== Macaca fascicularis MYO18A – Myosin XVIIIA ==

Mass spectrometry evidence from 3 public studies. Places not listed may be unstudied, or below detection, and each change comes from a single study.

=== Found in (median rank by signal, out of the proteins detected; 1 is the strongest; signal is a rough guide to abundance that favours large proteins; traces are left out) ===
cerebral cortex | rank 530 of 5300 (1 study)
spinal cord | rank 680 of 5200 (1 study)
liver | rank 2400 of 4300 (1 study)

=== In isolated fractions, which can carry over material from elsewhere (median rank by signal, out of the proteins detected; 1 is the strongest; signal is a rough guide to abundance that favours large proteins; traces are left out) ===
cerebral cortex, synaptosomes | rank 1400 of 7900 (1 study)